Dennd1a – DENN domain containing 1A in Rattus norvegicus

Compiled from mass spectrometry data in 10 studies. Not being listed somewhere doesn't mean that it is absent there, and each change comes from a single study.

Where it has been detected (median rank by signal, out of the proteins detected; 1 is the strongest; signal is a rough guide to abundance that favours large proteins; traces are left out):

  hippocampus; no. 3300 of 8000 (3 studies, 2200 to 4000)
  frontal cortex; no. 3400 of 6700 (1 study)
  medial prefrontal cortex; no. 2900 of 4500 (1 study)
  nucleus accumbens; no. 3700 of 5900 (2 studies, 2600 to 4800)
  heart; no. 4600 of 6700 (1 study)
  spinal cord; no. 4900 of 7100 (1 study)
  neurointermediate lobe of pituitary; no. 5200 of 7800 (1 study)
  INS-1E cells; no. 6000 of 10000 (1 study)

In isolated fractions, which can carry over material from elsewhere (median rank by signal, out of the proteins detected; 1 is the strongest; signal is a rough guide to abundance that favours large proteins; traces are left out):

  INS-1E cells, nucleus; no. 2800 of 9300 (1 study)

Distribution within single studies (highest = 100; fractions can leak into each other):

  fractions of INS-1E cells: nucleus 100, cytoplasm 40, whole 22, membranes 12

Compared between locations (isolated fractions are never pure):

  nucleus vs total lysate — Rattus norvegicus INS-1E cells — 4.3-fold higher (n=3)

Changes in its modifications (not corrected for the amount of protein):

  S548 phosphorylation (A0A0G2K6J1): aripiprazole vs untreated — differentiated rat L6 myotubes — 1.6-fold lower (n=4)
  S551 phosphorylation (A0A0G2K6J1): hyperosmotic stress vs untreated — differentiated rat L6 myotubes — 1.7-fold higher (n=3)